== Zymomonas mobilis ZMO0224, Methionine biosynthesis protein MetW ==

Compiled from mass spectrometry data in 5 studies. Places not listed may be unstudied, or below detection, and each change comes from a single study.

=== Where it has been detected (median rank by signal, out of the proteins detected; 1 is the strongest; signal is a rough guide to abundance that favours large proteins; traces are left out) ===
* cultured cells  #1000 of 1500 (5 studies, 840 to 1200)

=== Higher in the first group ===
* cellobiose-adapted growth vs glucose growth — cell pellets of Zymomonas mobilis ZM4 expressing Caulobacter crescentus glycosyl hydrolase GH3 — 1.9x (n=3)

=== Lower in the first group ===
* 100% hydrolysate vs minimal medium — Zymomonas mobilis ZM4 cultures grown anaerobically — 1.7x (n=3)